# Peptidylprolyl isomerase (M0YN00), Hordeum vulgare

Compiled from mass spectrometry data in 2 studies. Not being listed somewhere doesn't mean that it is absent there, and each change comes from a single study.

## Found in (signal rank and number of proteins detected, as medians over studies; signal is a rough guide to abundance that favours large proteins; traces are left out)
  shoot: #350 of 1800 (1 study)
  root: #420 of 1900 (1 study)
  root tip: #920 of 3900 (1 study)

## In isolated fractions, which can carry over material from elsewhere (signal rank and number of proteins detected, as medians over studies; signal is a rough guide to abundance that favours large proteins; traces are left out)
  root tip, chromosome-depleted fraction: #1100 of 4200 (1 study)
  root tip, chromosomes: #1000 of 3400 (1 study)